== ATP synthase subunit b (110680561), Aedes aegypti [Q179J9] ==

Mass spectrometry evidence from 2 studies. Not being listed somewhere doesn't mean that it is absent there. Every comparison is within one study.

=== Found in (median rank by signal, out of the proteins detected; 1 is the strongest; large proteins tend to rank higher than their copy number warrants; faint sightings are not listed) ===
* midgut | #410 of 2900 (1 study)
* testis (Aedes aegypti with Wolbachia pipientis) | #380 of 2400 (1 study)
* embryo (Aedes aegypti with Wolbachia pipientis) | #350 of 1000 (1 study)